**Leucine (entries 1 to 205 of 617)**

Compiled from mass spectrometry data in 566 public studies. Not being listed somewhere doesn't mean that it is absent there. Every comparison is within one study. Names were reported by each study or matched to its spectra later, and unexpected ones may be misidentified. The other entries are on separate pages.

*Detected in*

• blood plasma (Homo sapiens) [62 studies]
• liver (Mus musculus) [35 studies]
• blood serum (Mus musculus) [33 studies]
• blood serum (Homo sapiens) [32 studies]
• blood plasma (Mus musculus) [23 studies]
• urine (Homo sapiens) [13 studies]
• heart (Mus musculus) [12 studies]
• feces (Homo sapiens) [11 studies]
• kidney (Mus musculus) [10 studies]
• feces (Mus musculus) [10 studies]
• cultured cells (Escherichia coli) [9 studies]
• cecal contents (Mus musculus) [9 studies]
• infected red blood cells (Plasmodium falciparum with Homo sapiens) [9 studies]
• K562 cells (Homo sapiens) [7 studies]
• gastrocnemius muscle (Mus musculus) [7 studies]
• cerebrospinal fluid (Homo sapiens) [6 studies]
• liver (Homo sapiens) [6 studies]
• MCF-7 cells (Homo sapiens) [6 studies]
• lung (Mus musculus) [6 studies]
• hippocampus (Mus musculus) [6 studies]
• blood plasma (Rattus norvegicus) [6 studies]
• liver (Rattus norvegicus) [6 studies]
• cultured cells (Saccharomyces cerevisiae) [6 studies]
• red blood cells (Homo sapiens) [5 studies]
• brain (Mus musculus) [5 studies]
• cerebrospinal fluid (Mus musculus) [5 studies]
• spleen (Mus musculus) [5 studies]
• left ventricle (Homo sapiens) [4 studies]
• A549 cells (Homo sapiens) [4 studies]
• MDA-MB-231 cells (Homo sapiens) [4 studies]
• skeletal muscle (Mus musculus) [4 studies]
• bone marrow-derived macrophages (Mus musculus) [4 studies]
• hippocampus (Rattus norvegicus) [4 studies]
• blood serum (Rattus norvegicus) [4 studies]
• feces (microbial community with Homo sapiens) [4 studies]
• whole body (Drosophila melanogaster) [3 studies]
• saliva (Homo sapiens) [3 studies]
• U2OS cells (Homo sapiens) [3 studies]
• retina (Mus musculus) [3 studies]
• quadriceps muscle (Mus musculus) [3 studies]
• urine (Mus musculus) [3 studies]
• cecum (Mus musculus) [3 studies]
• cortex (Mus musculus) [3 studies]
• cultured cells (Streptococcus mutans) [3 studies]
• leaf (Zea mays) [3 studies]
• seedling (Arabidopsis thaliana) [2 studies]
• leaf (Arabidopsis thaliana) [2 studies]
• root (Arabidopsis thaliana) [2 studies]
• uterine fluid (Bos taurus) [2 studies]
• skeletal muscle (Bos taurus) [2 studies]
• L1 larva (Caenorhabditis elegans) [2 studies]
• blood serum (Canis lupus familiaris) [2 studies]
• liver (Danio rerio) [2 studies]
• head (Drosophila melanogaster) [2 studies]
• cultured cells (Fusobacterium nucleatum) [2 studies]
• breast cancer cell lines (Homo sapiens) [2 studies]
• kidney cancer cell lines (Homo sapiens) [2 studies]
• liver cancer cell lines (Homo sapiens) [2 studies]
• prostate cancer cell lines (Homo sapiens) [2 studies]
• MDA-MB-468 cells (Homo sapiens) [2 studies]
• AML cell lines (Homo sapiens) [2 studies]
• vitreous humor (Homo sapiens) [2 studies]
• breast milk (Homo sapiens) [2 studies]
• PC-3 cells (Homo sapiens) [2 studies]
• HT-1080 cells (Homo sapiens) [2 studies]
• xenograft tumor (Homo sapiens with Mus musculus) [2 studies]
• BT-474 cells (Homo sapiens) [2 studies]
• right ventricle (Homo sapiens) [2 studies]
• cerebellum (Homo sapiens) [2 studies]
• HEK293T cells (Homo sapiens) [2 studies]
• HEK293 cells (Homo sapiens) [2 studies]
• blood (Homo sapiens) [2 studies]
• SEM cells (Homo sapiens) [2 studies]
• embryo (Hordeum vulgare) [2 studies]
• leaf (Lactuca sativa) [2 studies]
• cecal contents (Mesocricetus auratus) [2 studies]
• CD8+ T cells (Mus musculus) [2 studies]
• soleus muscle (Mus musculus) [2 studies]
• blood (Mus musculus) [2 studies]
• small intestine contents (Mus musculus) [2 studies]
• brown adipose tissue (Mus musculus) [2 studies]
• peritoneal macrophages (Mus musculus) [2 studies]
• colon contents (Mus musculus) [2 studies]
• frontal cortex (Mus musculus) [2 studies]
• leaf (Oryza sativa) [2 studies]
• hypothalamus (Rattus norvegicus) [2 studies]
• urine (Rattus norvegicus) [2 studies]
• heart (Rattus norvegicus) [2 studies]
• right ventricle (Rattus norvegicus) [2 studies]
• cultured cells (Staphylococcus aureus) [2 studies]
• kernel (Zea mays) [2 studies]
• cultured cells (Acinetobacter johnsonii) [1 study]
• cultured cells (Acinetobacter radioresistens) [1 study]
• eggs (Aedes albopictus) [1 study]
• edible part (Allium cepa) [1 study]
• edible part (Allium sativum) [1 study]
• whole animal (Aphaenogaster picea) [1 study]
• gut (Apis mellifera) [1 study]
• brain (Apis mellifera) [1 study]
• shoot (Arabidopsis thaliana) [1 study]
• seedling shoots (Arabidopsis thaliana) [1 study]
• inflorescence (Arabidopsis thaliana) [1 study]
• cultured cells (Auxenochlorella protothecoides) [1 study]
• merozoites (Babesia divergens) [1 study]
• cultured cells (Bacillus subtilis) [1 study]
• cultured cells (Beauveria bassiana) [1 study]
• edible part (Beta vulgaris) [1 study]
• blood serum (Bos indicus) [1 study]
• blood serum (Bos taurus) [1 study]
• blood plasma (Bos taurus) [1 study]
• root (Brassica napus with Plasmodiophora brassicae) [1 study]
• seedling (Brassica napus with Plasmodiophora brassicae) [1 study]
• leaf (Brassica nigra) [1 study]
• whole animal (Caenorhabditis elegans) [1 study]
• cultured cells (Candida albicans) [1 study]
• duodenum (Canis lupus familiaris) [1 study]
• ileum (Canis lupus familiaris) [1 study]
• colon (Canis lupus familiaris) [1 study]
• MDCK cells (Canis lupus familiaris) [1 study]
• blood plasma (Canis lupus familiaris) [1 study]
• feces (Canis lupus familiaris) [1 study]
• milk (Capra hircus) [1 study]
• edible part (Capsicum annuum) [1 study]
• whole larvae (Centroptilum triangulifer) [1 study]
• cultured cells (Chlamydomonas reinhardtii) [1 study]
• root (Cynodon transvaalensis with Belonolaimus longicaudatus) [1 study]
• embryo (Danio rerio) [1 study]
• larva (Danio rerio) [1 study]
• brain (Danio rerio) [1 study]
• eye (Danio rerio) [1 study]
• fin (Danio rerio) [1 study]
• heart (Danio rerio) [1 study]
• intestine (Danio rerio) [1 study]
• muscle (Danio rerio) [1 study]
• blood serum (Danio rerio) [1 study]
• larva (Drosophila melanogaster) [1 study]
• whole body (Drosophila pseudoobscura) [1 study]
• whole body (Drosophila sechellia) [1 study]
• whole body (Drosophila simulans) [1 study]
• larva (Duponchelia fovealis) [1 study]
• larva (Duponchelia fovealis with Beauveria bassiana) [1 study]
• cultured cells (Eggerthella lenta) [1 study]
• feces (Felis catus) [1 study]
• fruit (Fragaria x ananassa) [1 study]
• cultured cells (Haemophilus influenzae) [1 study]
• latex (Hevea brasiliensis) [1 study]
• autonomic ganglia cancer cell lines (Homo sapiens) [1 study]
• biliary tract cancer cell lines (Homo sapiens) [1 study]
• bone cancer cell lines (Homo sapiens) [1 study]
• central nervous system cancer cell lines (Homo sapiens) [1 study]
• endometrium cancer cell lines (Homo sapiens) [1 study]
• haematopoietic and lymphoid cancer cell lines (Homo sapiens) [1 study]
• large intestine cancer cell lines (Homo sapiens) [1 study]
• lung cancer cell lines (Homo sapiens) [1 study]
• esophagus cancer cell lines (Homo sapiens) [1 study]
• ovary cancer cell lines (Homo sapiens) [1 study]
• pancreas cancer cell lines (Homo sapiens) [1 study]
• pleura cancer cell lines (Homo sapiens) [1 study]
• salivary gland cancer cell lines (Homo sapiens) [1 study]
• skin cancer cell lines (Homo sapiens) [1 study]
• soft tissue cancer cell lines (Homo sapiens) [1 study]
• stomach cancer cell lines (Homo sapiens) [1 study]
• thyroid cancer cells (Homo sapiens) [1 study]
• upper aerodigestive tract cancer cell lines (Homo sapiens) [1 study]
• urinary tract cancer cells (Homo sapiens) [1 study]
• pancreas (Homo sapiens) [1 study]
• scalp (Homo sapiens) [1 study]
• armpit skin surface (Homo sapiens) [1 study]
• keratinocytes (Homo sapiens) [1 study]
• fibroblasts (Homo sapiens) [1 study]
• bone marrow plasma (Homo sapiens) [1 study]
• muscle (Homo sapiens) [1 study]
• HT-29 cells (Homo sapiens) [1 study]
• skeletal muscle (Homo sapiens) [1 study]
• HepG2 cells (Homo sapiens) [1 study]
• B-cell ALL cell lines (Homo sapiens) [1 study]
• B-cell lymphoma cell lines (Homo sapiens) [1 study]
• CML cell lines (Homo sapiens) [1 study]
• Ewing sarcoma cell lines (Homo sapiens) [1 study]
• T-cell ALL cell lines (Homo sapiens) [1 study]
• T-cell lymphoma cell lines (Homo sapiens) [1 study]
• bile duct cancer cell lines (Homo sapiens) [1 study]
• chondrosarcoma cell lines (Homo sapiens) [1 study]
• colorectal cancer cell lines (Homo sapiens) [1 study]
• endometrial cancer cell lines (Homo sapiens) [1 study]
• esophageal cancer cell lines (Homo sapiens) [1 study]
• giant cell tumor cells (Homo sapiens) [1 study]
• glioma cells (Homo sapiens) [1 study]
• other leukemia cell lines (Homo sapiens) [1 study]
• NSCLC cell lines (Homo sapiens) [1 study]
• small cell lung cancer cells (Homo sapiens) [1 study]
• Burkitt lymphoma cell lines (Homo sapiens) [1 study]
• diffuse large B-cell lymphoma cell lines (Homo sapiens) [1 study]
• Hodgkin lymphoma cell lines (Homo sapiens) [1 study]
• medulloblastoma cell lines (Homo sapiens) [1 study]
• melanoma cell lines (Homo sapiens) [1 study]
• mesothelioma cell lines (Homo sapiens) [1 study]
• multiple myeloma cells (Homo sapiens) [1 study]
• neuroblastoma cell lines (Homo sapiens) [1 study]
• osteosarcoma cell lines (Homo sapiens) [1 study]
• ovarian cancer cell lines (Homo sapiens) [1 study]
• pancreatic cancer cell lines (Homo sapiens) [1 study]
• skin fibroblasts (Homo sapiens) [1 study]
• foreskin (Homo sapiens) [1 study]
• blood serum (Homo sapiens with Plasmodium falciparum) [1 study]